Proteins in a mitochondria-enriched fraction from cultured rat pulmonary arterial smooth muscle cells at normal oxygen [1-303 of 3946]

Smooth muscle cells were isolated from the small distal pulmonary arteries of adult male rats and grown to passage 4. Before sampling they spent three days in a low-serum differentiation medium containing TGF-beta1 and heparin. They were then kept at 21% oxygen for 48 h. Mitochondria were enriched by swelling the cells, homogenising them and spinning at low then medium speed, and the pellet was analysed by label-free mass spectrometry.

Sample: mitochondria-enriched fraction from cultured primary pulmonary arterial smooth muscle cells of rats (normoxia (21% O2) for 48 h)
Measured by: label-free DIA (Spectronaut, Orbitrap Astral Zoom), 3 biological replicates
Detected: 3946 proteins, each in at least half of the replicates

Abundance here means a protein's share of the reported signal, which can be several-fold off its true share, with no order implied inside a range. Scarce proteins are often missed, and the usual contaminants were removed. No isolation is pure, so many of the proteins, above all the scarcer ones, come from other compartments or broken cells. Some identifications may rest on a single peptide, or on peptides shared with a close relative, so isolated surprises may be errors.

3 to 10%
Acta2, Actin, aortic smooth muscle: annotated in: cytoplasm and cytoskeleton

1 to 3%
Actb/Actg1, Actin, cytoplasmic 1: annotated in: cytoplasm and cytoskeleton
Hspa5, Endoplasmic reticulum chaperone BiP: annotated in: endoplasmic reticulum and melanosome
Serpinh1, Serpin H1: annotated in: endoplasmic reticulum
Slc25a4, ADP/ATP translocase 1: annotated in: mitochondrion and membrane

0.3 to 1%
Aldoa, Fructose-bisphosphate aldolase A: annotated in: cytoplasm and myofibril
Anxa2, Annexin A2: annotated in: secreted and extracellular space
Atp5f1a, ATP synthase F(1) complex subunit alpha, mitochondrial: annotated in: mitochondrion and cell membrane
Atp5f1b, ATP synthase F(1) complex catalytic subunit beta, mitochondrial: annotated in: mitochondrion
Cald1, Non-muscle caldesmon: annotated in: cytoplasm and cytoskeleton
Calr, Calreticulin: annotated in: endoplasmic reticulum and cytoplasm
Canx, Calnexin: annotated in: endoplasmic reticulum and mitochondrion
Col1a1, Collagen alpha-1(I) chain: annotated in: secreted and extracellular space
Col1a2, Collagen alpha-2(I) chain: annotated in: secreted and extracellular space
Col3a1, Collagen alpha-1(III) chain: annotated in: secreted and extracellular space
Cox4i1, Cytochrome c oxidase subunit 4 isoform 1, mitochondrial: annotated in: mitochondrion
Cs, Citrate synthase, mitochondrial: annotated in: mitochondrion
Ddost, Dolichyl-diphosphooligosaccharide--protein glycosyltransferase 48 kDa subunit: annotated in: endoplasmic reticulum
Eef1a1, Elongation factor 1-alpha 1: annotated in: cytoplasm and nucleus
Gapdh, Glyceraldehyde-3-phosphate dehydrogenase: annotated in: cytoplasm and cytosol
H2aj/H2ac18/H2ac25, Histone H2A.J: annotated in: nucleus and chromosome
H4c2, Histone H4: annotated in: nucleus and chromosome
Hsp90b1, Endoplasmin: annotated in: endoplasmic reticulum and sarcoplasmic reticulum lumen
Hspa9, Stress-70 protein, mitochondrial: annotated in: mitochondrion and nucleus
Hspd1, 60 kDa heat shock protein, mitochondrial: annotated in: mitochondrion
Hspe1, 10 kDa heat shock protein, mitochondrial: annotated in: mitochondrion
Lamp1, Lysosome-associated membrane glycoprotein 1: annotated in: lysosome and endosome membrane
Lmna, Prelamin-A/C: annotated in: nucleus and nucleoplasm
Mdh2, Malate dehydrogenase, mitochondrial: annotated in: mitochondrion
Myh10, Myosin-10: annotated in: cell projection and lamellipodium
Myh11, Myosin-11: annotated in: melanosome and cytoplasm
Myh9, Myosin-9: annotated in: cytoplasm and cytoskeleton
P4ha1, Prolyl 4-hydroxylase subunit alpha-1: annotated in: endoplasmic reticulum
P4hb, Protein disulfide-isomerase: annotated in: endoplasmic reticulum and melanosome
Pdia3, Protein disulfide-isomerase A3: annotated in: endoplasmic reticulum and melanosome
Plod2, Procollagen-lysine,2-oxoglutarate 5-dioxygenase 2: annotated in: rough endoplasmic reticulum membrane
Ppib, Peptidyl-prolyl cis-trans isomerase B: annotated in: endoplasmic reticulum and melanosome
Prdx1, Peroxiredoxin-1: annotated in: cytoplasm
Q00715, Histone H2B type 1: annotated in: nucleus and chromosome
Q6LED0, Histone H3.1: annotated in: nucleus and chromosome
Rab8a, Ras-related protein Rab-8A: annotated in: cell membrane and Golgi
Rlc-a, Myosin regulatory light chain RLC-A
Rpn1, Dolichyl-diphosphooligosaccharide--protein glycosyltransferase subunit 1: annotated in: endoplasmic reticulum
Sec61a1, Protein transport protein Sec61 subunit alpha isoform 1: annotated in: endoplasmic reticulum
Slc25a3, Solute carrier family 25 member 3: annotated in: mitochondrion
Slc25a5, ADP/ATP translocase 2: annotated in: mitochondrion and membrane
Tagln, Transgelin: annotated in: cytoplasm
Ubb/Ubc, Polyubiquitin-B: annotated in: cytoplasm and nucleus
Vdac1, Non-selective voltage-gated ion channel VDAC1: annotated in: mitochondrion and cell membrane
Vdac2, Non-selective voltage-gated ion channel VDAC2: annotated in: mitochondrion and membrane
Vim, Vimentin: annotated in: cytoplasm and cytoskeleton

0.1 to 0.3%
Acat1, Acetyl-CoA acetyltransferase, mitochondrial: annotated in: mitochondrion
Aco2, Aconitate hydratase, mitochondrial: annotated in: mitochondrion
Acsl6, Long-chain-fatty-acid--CoA ligase 6: annotated in: mitochondrion and peroxisome
Actn1, Alpha-actinin-1: annotated in: cytoplasm and cytoskeleton
Actn4, Alpha-actinin-4: annotated in: nucleus and cytoplasm
Ak3, GTP:AMP phosphotransferase AK3, mitochondrial: annotated in: mitochondrion
Aldh2, Aldehyde dehydrogenase, mitochondrial: annotated in: mitochondrion
Amy2, Pancreatic alpha-amylase: annotated in: secreted and extracellular space
Anxa1, Annexin A1: annotated in: nucleus and cytoplasm
Anxa5, Annexin A5
Anxa6, Annexin A6: annotated in: cytoplasm and melanosome
Arl8b, ADP-ribosylation factor-like protein 8B: annotated in: late endosome membrane and lysosome
Atp1a1, Sodium/potassium-transporting ATPase subunit alpha-1: annotated in: cell membrane and basolateral cell membrane
Atp1a2, Sodium/potassium-transporting ATPase subunit alpha-2: annotated in: membrane and cell membrane
Atp2a2, Sarcoplasmic/endoplasmic reticulum calcium ATPase 2: annotated in: endoplasmic reticulum and sarcoplasmic reticulum membrane
Atp5f1c, ATP synthase F(1) complex subunit gamma, mitochondrial: annotated in: mitochondrion
Atp5f1d, ATP synthase F(1) complex subunit delta, mitochondrial: annotated in: mitochondrion
Atp5pb, ATP synthase peripheral stalk subunit b, mitochondrial: annotated in: mitochondrion
Atp5pd, ATP synthase peripheral stalk subunit d, mitochondrial: annotated in: mitochondrion
Atp5po, ATP synthase peripheral stalk subunit OSCP, mitochondrial: annotated in: mitochondrion
Basp1, Brain acid soluble protein 1: annotated in: cell membrane and cell projection
Calu, Calumenin: annotated in: endoplasmic reticulum and Golgi
Capzb, F-actin-capping protein subunit beta: annotated in: cytoplasm and cytoskeleton
Cav1, Caveolin-1: annotated in: Golgi and cell membrane
Cavin1, Caveolae-associated protein 1: annotated in: membrane and caveola
Cd63, CD63 antigen: annotated in: cell membrane and lysosome
Cfl1, Cofilin-1: annotated in: nucleus and cytoplasm
Cnn1, Calponin-1
Cox5a, Cytochrome c oxidase subunit 5A, mitochondrial: annotated in: mitochondrion
Cox5b, Cytochrome c oxidase subunit 5B, mitochondrial: annotated in: mitochondrion
Csrp1, Cysteine and glycine-rich protein 1: annotated in: nucleus
Cyb5r3, NADH-cytochrome b5 reductase 3: annotated in: endoplasmic reticulum and mitochondrion
Cycs, Cytochrome c, somatic: annotated in: mitochondrion
Dlat, Dihydrolipoyllysine-residue acetyltransferase component of pyruvate dehydrogenase complex, mitochondrial: annotated in: mitochondrion
Dld, Dihydrolipoyl dehydrogenase, mitochondrial: annotated in: mitochondrion and nucleus
Dlst, Dihydrolipoyllysine-residue succinyltransferase component of 2-oxoglutarate dehydrogenase complex, mitochondrial: annotated in: mitochondrion and nucleus
Dpysl3, Dihydropyrimidinase-related protein 3: annotated in: cytoplasm and cell projection
Eef1b2, Elongation factor 1-beta
Eef1g, Elongation factor 1-gamma
Eef2, Elongation factor 2: annotated in: cytoplasm and nucleus
Eno1, Alpha-enolase: annotated in: cytoplasm and cell membrane
Ephx1, Epoxide hydrolase 1: annotated in: microsome membrane and endoplasmic reticulum
Etfb, Electron transfer flavoprotein subunit beta: annotated in: mitochondrion
Fhl1, Four and a half LIM domains protein 1: annotated in: cytoplasm
Flnc, Filamin-C: annotated in: cytoplasm and membrane
Fn1, Fibronectin: annotated in: secreted and extracellular space
Gls, Glutaminase kidney isoform, mitochondrial: annotated in: mitochondrion and cytoplasm
Glud1, Glutamate dehydrogenase 1, mitochondrial: annotated in: mitochondrion and endoplasmic reticulum
Gnai2, Guanine nucleotide-binding protein G(i) subunit alpha-2: annotated in: cytoplasm and cell membrane
Gnb1, Guanine nucleotide-binding protein G(I)/G(S)/G(T) subunit beta-1
Got2, Aspartate aminotransferase, mitochondrial: annotated in: mitochondrion and cell membrane
H1-4, Histone H1.4: annotated in: nucleus and chromosome
Hadh, Hydroxyacyl-coenzyme A dehydrogenase, mitochondrial: annotated in: mitochondrion
Hadha, Trifunctional enzyme subunit alpha, mitochondrial: annotated in: mitochondrion
Hadhb, Trifunctional enzyme subunit beta, mitochondrial: annotated in: mitochondrion and endoplasmic reticulum
Hexb, Beta-hexosaminidase subunit beta: annotated in: lysosome and cytoplasmic vesicle
Hk1, Hexokinase-1: annotated in: mitochondrion and cytoplasm
Hnrnpa2b1, Heterogeneous nuclear ribonucleoproteins A2/B1: annotated in: nucleus and cytoplasm
Hsd17b12, Very-long-chain 3-oxoacyl-CoA reductase: annotated in: endoplasmic reticulum
Hsp90aa1, Heat shock protein HSP 90-alpha: annotated in: nucleus and cytoplasm
Hsp90ab1, Heat shock protein HSP 90-beta: annotated in: cytoplasm and melanosome
Hspa8, Heat shock cognate 71 kDa protein: annotated in: cytoplasm and melanosome
Idh2, Isocitrate dehydrogenase [NADP], mitochondrial: annotated in: mitochondrion
Idh3a, Isocitrate dehydrogenase [NAD] subunit alpha, mitochondrial: annotated in: mitochondrion
Ikbip, Inhibitor of nuclear factor kappa-B kinase-interacting protein: annotated in: endoplasmic reticulum
Immt, MICOS complex subunit Mic60: annotated in: mitochondrion
Itga1, Integrin alpha-1: annotated in: membrane
Itgb1, Integrin beta-1: annotated in: cell membrane and cell projection
Krt8, Keratin, type II cytoskeletal 8: annotated in: cytoplasm and nucleus
Lamp2, Lysosome-associated membrane glycoprotein 2: annotated in: lysosome and endosome membrane
Ldha, L-lactate dehydrogenase A chain: annotated in: cytoplasm
Lrrc59, Leucine-rich repeat-containing protein 59: annotated in: microsome membrane and endoplasmic reticulum
Maoa, Amine oxidase [flavin-containing] A: annotated in: mitochondrion
Marcks, Myristoylated alanine-rich C-kinase substrate: annotated in: cell membrane and cytoplasm
Mfge8, Lactadherin: annotated in: membrane and secreted
Mlec, Malectin: annotated in: endoplasmic reticulum
Msn, Moesin: annotated in: cell membrane and cytoplasm
Mt-co2, Cytochrome c oxidase subunit 2: annotated in: mitochondrion
Myadm, Myeloid-associated differentiation marker: annotated in: membrane
Myh7, Myosin-7: annotated in: cytoplasm and myofibril
Myl2, Myosin regulatory light chain 2, ventricular/cardiac muscle isoform: annotated in: cytoplasm and myofibril
Myl6, Myosin light polypeptide 6
Myo1c, Unconventional myosin-Ic: annotated in: cytoplasm and nucleus
Myo1d, Unconventional myosin-Id: annotated in: cytoplasm and perikaryon
Ndufs1, NADH-ubiquinone oxidoreductase 75 kDa subunit, mitochondrial: annotated in: mitochondrion
Oat, Ornithine aminotransferase, mitochondrial: annotated in: mitochondrion
Oxct1, Succinyl-CoA:3-ketoacid coenzyme A transferase 1, mitochondrial: annotated in: mitochondrion
Pdha1, Pyruvate dehydrogenase E1 component subunit alpha, somatic form, mitochondrial: annotated in: mitochondrion
Pdia4, Protein disulfide-isomerase A4: annotated in: endoplasmic reticulum and melanosome
Pdia6, Protein disulfide-isomerase A6: annotated in: endoplasmic reticulum and cell membrane
Pfn1, Profilin-1: annotated in: cytoplasm and cytoskeleton
Phb1, Prohibitin 1: annotated in: mitochondrion and nucleus
Phb2, Prohibitin-2: annotated in: mitochondrion and cytoplasm
Pkm, Pyruvate kinase PKM: annotated in: cytoplasm and nucleus
Plp2, Proteolipid protein 2: annotated in: membrane
Pls3, Plastin-3: annotated in: cytoplasm
Ppia, Peptidyl-prolyl cis-trans isomerase A: annotated in: cytoplasm and secreted
Ptgis, Prostacyclin synthase: annotated in: endoplasmic reticulum
Rab11b, Ras-related protein Rab-11B: annotated in: recycling endosome membrane and cytoplasmic vesicle
Rab1A, Ras-related protein Rab-1A: annotated in: Golgi and endoplasmic reticulum
Rab7a, Ras-related protein Rab-7a: annotated in: cytoplasmic vesicle and phagosome membrane
Rack1, Small ribosomal subunit protein RACK1: annotated in: cell membrane and cytoplasm
Rap1a, Ras-related protein Rap-1A: annotated in: cell membrane and cytoplasm
Rcn3, Reticulocalbin-3: annotated in: endoplasmic reticulum
Reep5, Receptor expression-enhancing protein 5: annotated in: endoplasmic reticulum and sarcoplasmic reticulum membrane
Rpl10a, Large ribosomal subunit protein uL1: annotated in: cytoplasm
Rpl11, Large ribosomal subunit protein uL5: annotated in: nucleus and nucleolus
Rpl12, Large ribosomal subunit protein uL11: annotated in: cytoplasm
Rpl13, Large ribosomal subunit protein eL13: annotated in: cytoplasm
Rpl17, Large ribosomal subunit protein uL22: annotated in: cytoplasm
Rpl23, Large ribosomal subunit protein uL14: annotated in: cytoplasm
Rpl23a, Large ribosomal subunit protein uL23: annotated in: cytoplasm and nucleus
Rpl26, Large ribosomal subunit protein uL24: annotated in: cytoplasm
Rpl27, Large ribosomal subunit protein eL27: annotated in: cytoplasm and cytosol
Rpl3, Large ribosomal subunit protein uL3: annotated in: nucleus and nucleolus
Rpl30, Large ribosomal subunit protein eL30: annotated in: cytoplasm
Rpl31, Large ribosomal subunit protein eL31: annotated in: cytoplasm
Rpl34, Large ribosomal subunit protein eL34: annotated in: cytoplasm and cytosol
Rpl35a, Large ribosomal subunit protein eL33: annotated in: cytoplasm
Rpl4, Large ribosomal subunit protein uL4: annotated in: cytoplasm
Rpl6, Large ribosomal subunit protein eL6: annotated in: cytoplasm and cytosol
Rpl7, Large ribosomal subunit protein uL30: annotated in: cytoplasm
Rpl7a, Large ribosomal subunit protein eL8: annotated in: cytoplasm
Rpl8, Large ribosomal subunit protein uL2: annotated in: cytoplasm
Rpn2, Dolichyl-diphosphooligosaccharide--protein glycosyltransferase subunit 2: annotated in: endoplasmic reticulum
Rps11, Small ribosomal subunit protein uS17: annotated in: cytoplasm and nucleus
Rps19, Small ribosomal subunit protein eS19: annotated in: cytoplasm and nucleus
Rps4x, Small ribosomal subunit protein eS4: annotated in: cytoplasm and nucleus
Rtn4, Reticulon-4: annotated in: endoplasmic reticulum and cell membrane
Sdc2, Syndecan-2: annotated in: membrane
Sdha, Succinate dehydrogenase [ubiquinone] flavoprotein subunit, mitochondrial: annotated in: mitochondrion
Septin11, Septin-11: annotated in: cytoplasm and cytoskeleton
Septin2, Septin-2: annotated in: cytoplasm and cytoskeleton
Septin7, Septin-7: annotated in: cytoplasm and chromosome
Slc25a20, Mitochondrial carnitine/acylcarnitine carrier protein: annotated in: mitochondrion
Tagln2, Transgelin-2
Tmed10, Transmembrane emp24 domain-containing protein 10: annotated in: endoplasmic reticulum and Golgi
Tmed7, Transmembrane emp24 domain-containing protein 7: annotated in: endoplasmic reticulum and Golgi
Tmed9, Transmembrane emp24 domain-containing protein 9: annotated in: endoplasmic reticulum and Golgi
Tmem43, Transmembrane protein 43: annotated in: endoplasmic reticulum and nucleus
Tpm1, Tropomyosin alpha-1 chain: annotated in: cytoplasm and cytoskeleton
Tuba1a, Tubulin alpha-1A chain: annotated in: cytoplasm and cytoskeleton
Tufm, Elongation factor Tu, mitochondrial: annotated in: mitochondrion
Uqcrc1, Cytochrome b-c1 complex subunit 1, mitochondrial: annotated in: mitochondrion
Uqcrc2, Cytochrome b-c1 complex subunit 2, mitochondrial: annotated in: mitochondrion
Uqcrfs1, Cytochrome b-c1 complex subunit Rieske, mitochondrial: annotated in: mitochondrion
Vapa, Vesicle-associated membrane protein-associated protein A: annotated in: endoplasmic reticulum and cell membrane
Vat1, Synaptic vesicle membrane protein VAT-1 homolog: annotated in: cytoplasm and mitochondrion
Vcl, Vinculin: annotated in: cell membrane and cell junction
Vdac3, Non-selective voltage-gated ion channel VDAC3: annotated in: mitochondrion and membrane

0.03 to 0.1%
Acadl, Long-chain specific acyl-CoA dehydrogenase, mitochondrial: annotated in: mitochondrion
Acsl1, Long-chain-fatty-acid--CoA ligase 1: annotated in: mitochondrion and peroxisome
Actr2, Actin-related protein 2: annotated in: cytoplasm and cytoskeleton
Aldh1a2, Retinal dehydrogenase 2: annotated in: cytoplasm
Aldh1l1, Cytosolic 10-formyltetrahydrofolate dehydrogenase: annotated in: cytoplasm and cytosol
Aldh6a1, Methylmalonate-semialdehyde/malonate-semialdehyde dehydrogenase [acylating], mitochondrial: annotated in: mitochondrion
Aldh9a1, 4-trimethylaminobutyraldehyde dehydrogenase: annotated in: cytoplasm and cytosol
Arf4, ADP-ribosylation factor 4: annotated in: Golgi and membrane
Atp2a1, Sarcoplasmic/endoplasmic reticulum calcium ATPase 1: annotated in: endoplasmic reticulum and sarcoplasmic reticulum membrane
Bgn, Biglycan: annotated in: secreted and extracellular space
Calm1/Calm2/Calm3, Calmodulin-1: annotated in: cytoplasm and cytoskeleton
Cap1, Adenylyl cyclase-associated protein 1: annotated in: cell membrane
Ccn2, CCN family member 2: annotated in: secreted and extracellular space
Cd9, CD9 antigen: annotated in: cell membrane and membrane
Ckm, Creatine kinase M-type: annotated in: cytoplasm
Ckmt2, Creatine kinase S-type, mitochondrial: annotated in: mitochondrion
Cnn3, Calponin-3
Ctsd, Cathepsin D: annotated in: lysosome and melanosome
Des, Desmin: annotated in: cytoplasm and myofibril
Dpysl2, Dihydropyrimidinase-related protein 2: annotated in: cytoplasm and cytosol
Dync1h1, Cytoplasmic dynein 1 heavy chain 1: annotated in: cytoplasm and cytoskeleton
Eci1, Enoyl-CoA delta isomerase 1, mitochondrial: annotated in: mitochondrion
Ehd2, EH domain-containing protein 2: annotated in: cell membrane and membrane
Eif4a2, Eukaryotic initiation factor 4A-II
Eif5a, Eukaryotic translation initiation factor 5A-1: annotated in: cytoplasm and nucleus
Eln, Elastin: annotated in: secreted and extracellular space
Etfa, Electron transfer flavoprotein subunit alpha, mitochondrial: annotated in: mitochondrion
Etfdh, Electron transfer flavoprotein-ubiquinone oxidoreductase, mitochondrial: annotated in: mitochondrion
Fh, Fumarate hydratase, mitochondrial: annotated in: mitochondrion and cytoplasm
Ghitm, Growth hormone-inducible transmembrane protein: annotated in: mitochondrion
Glg1, Golgi apparatus protein 1: annotated in: Golgi and cytoplasm
H1-0, Histone H1.0: annotated in: nucleus and chromosome
Hexa, Beta-hexosaminidase subunit alpha: annotated in: lysosome
Hsd17b10, 3-hydroxyacyl-CoA dehydrogenase type-2: annotated in: mitochondrion
Insrr, Insulin receptor-related protein: annotated in: membrane
Kdelr1, ER lumen protein-retaining receptor 1: annotated in: Golgi and cytoplasmic vesicle
Lasp1, LIM and SH3 domain protein 1: annotated in: cytoplasm and cell cortex
Letm1, Mitochondrial proton/calcium exchanger protein: annotated in: mitochondrion
Lgals1, Galectin-1: annotated in: secreted and extracellular space
Lman1, Protein ERGIC-53: annotated in: endoplasmic reticulum and Golgi
Lonp1, Lon protease homolog, mitochondrial: annotated in: mitochondrion
Lss, Lanosterol synthase: annotated in: endoplasmic reticulum
Mybpc3, Myosin-binding protein C, cardiac-type
Ncam1, Neural cell adhesion molecule 1: annotated in: cell membrane
Ndufs4, NADH dehydrogenase [ubiquinone] iron-sulfur protein 4, mitochondrial: annotated in: mitochondrion
Ndufv2, NADH dehydrogenase [ubiquinone] flavoprotein 2, mitochondrial: annotated in: mitochondrion
Niban1, Protein Niban 1: annotated in: cytoplasm and membrane
Nme1, Nucleoside diphosphate kinase A: annotated in: cytoplasm and nucleus
Nucb2, Nucleobindin-2: annotated in: Golgi and endoplasmic reticulum
Ogdh, 2-oxoglutarate dehydrogenase complex component E1: annotated in: mitochondrion and nucleus
Pdhb, Pyruvate dehydrogenase E1 component subunit beta, mitochondrial: annotated in: mitochondrion
Pdlim5, PDZ and LIM domain protein 5: annotated in: postsynaptic density and presynapse
Plod1, Procollagen-lysine,2-oxoglutarate 5-dioxygenase 1: annotated in: rough endoplasmic reticulum membrane
Plod3, Multifunctional procollagen lysine hydroxylase and glycosyltransferase LH3: annotated in: rough endoplasmic reticulum and endoplasmic reticulum
Prdx2, Peroxiredoxin-2: annotated in: cytoplasm
Prdx3, Thioredoxin-dependent peroxide reductase, mitochondrial: annotated in: mitochondrion and cytoplasm
Prdx4, Peroxiredoxin-4: annotated in: cytoplasm and endoplasmic reticulum
Pygm, Glycogen phosphorylase, muscle form
Rab10, Ras-related protein Rab-10: annotated in: cytoplasmic vesicle membrane and Golgi
Rab14, Ras-related protein Rab-14: annotated in: recycling endosome and early endosome membrane
Rab2a, Ras-related protein Rab-2A: annotated in: endoplasmic reticulum and melanosome
Rab5a, Ras-related protein Rab-5A: annotated in: cell membrane and early endosome membrane
Rab6a, Ras-related protein Rab-6A: annotated in: Golgi and cytoplasmic vesicle
Rac1, Ras-related C3 botulinum toxin substrate 1: annotated in: cell membrane and melanosome
Rpl13a, Large ribosomal subunit protein uL13: annotated in: cytoplasm
Rpl14, Large ribosomal subunit protein eL14: annotated in: cytoplasm
Rpl18, Large ribosomal subunit protein eL18: annotated in: cytoplasm and cytosol
Rpl24, Large ribosomal subunit protein eL24: annotated in: cytoplasm
Rpl29, Large ribosomal subunit protein eL29: annotated in: cytoplasm
Rpl36a, Large ribosomal subunit protein eL42: annotated in: cytoplasm
Rpl38, Large ribosomal subunit protein eL38: annotated in: cytoplasm
Rpl5, Large ribosomal subunit protein uL18: annotated in: cytoplasm and nucleus
Rplp0, Large ribosomal subunit protein uL10: annotated in: nucleus and cytoplasm
Rps13, Small ribosomal subunit protein uS15: annotated in: cytoplasm and nucleus
Rps15a, Small ribosomal subunit protein uS8: annotated in: cytoplasm and nucleus
Rps16, Small ribosomal subunit protein uS9: annotated in: cytoplasm and nucleus
Rps2, Small ribosomal subunit protein uS5: annotated in: cytoplasm and nucleus
Rps25, Small ribosomal subunit protein eS25: annotated in: cytoplasm
Rps3, Small ribosomal subunit protein uS3: annotated in: cytoplasm and nucleus
Rps3a, Small ribosomal subunit protein eS1: annotated in: cytoplasm and nucleus
Rps7, Small ribosomal subunit protein eS7: annotated in: cytoplasm and cytoskeleton
Rps8, Small ribosomal subunit protein eS8: annotated in: cytoplasm and membrane
Rps9, Small ribosomal subunit protein uS4: annotated in: cytoplasm and nucleus
Sacm1l, Phosphatidylinositol-3-phosphatase SAC1: annotated in: endoplasmic reticulum and Golgi
Scarb2, Lysosome membrane protein 2: annotated in: lysosome
Sccpdh, Saccharopine dehydrogenase-like oxidoreductase
Sec22b, Vesicle-trafficking protein SEC22b: annotated in: endoplasmic reticulum and Golgi
Sfxn1, Sideroflexin-1: annotated in: mitochondrion
Sfxn3, Sideroflexin-3: annotated in: mitochondrion
Slc25a1, Tricarboxylate transport protein, mitochondrial: annotated in: mitochondrion
Slc25a11, Mitochondrial 2-oxoglutarate/malate carrier protein: annotated in: mitochondrion
Slc30a7, Zinc transporter 7: annotated in: Golgi and cytoplasmic vesicle
Slc7a5, Large neutral amino acids transporter small subunit 1: annotated in: apical cell membrane and cell membrane
Snd1, Staphylococcal nuclease domain-containing protein 1: annotated in: cytoplasm and nucleus
Sod2, Superoxide dismutase [Mn], mitochondrial: annotated in: mitochondrion
Ssr1, Translocon-associated protein subunit alpha: annotated in: endoplasmic reticulum
Suclg1, Succinate--CoA ligase [ADP/GDP-forming] subunit alpha, mitochondrial: annotated in: mitochondrion
Tecr, Very-long-chain enoyl-CoA reductase: annotated in: endoplasmic reticulum
Thy1, Thy-1 membrane glycoprotein: annotated in: cell membrane
Tmed2, Transmembrane emp24 domain-containing protein 2: annotated in: cytoplasmic vesicle membrane and cytoplasmic vesicle
Tmed3, Transmembrane emp24 domain-containing protein 3: annotated in: endoplasmic reticulum and Golgi
Tubb5, Tubulin beta-5 chain: annotated in: cytoplasm and cytoskeleton

Smooth muscle actin leads the list, and smooth muscle myosin heavy chain and caldesmon are also near the top, as expected for these cells. Mitochondrial proteins such as the ADP/ATP translocase, ATP synthase subunits, HSP60 and HSP10 are abundant, but so are endoplasmic reticulum chaperones, histones and cytoskeletal proteins, so this is a crude differential-centrifugation pellet rather than pure mitochondria. Collagens I and III, together with collagen-processing enzymes such as Serpin H1, prolyl 4-hydroxylase and PLOD2, rank high, reflecting the matrix-secreting character of cultured smooth muscle cells.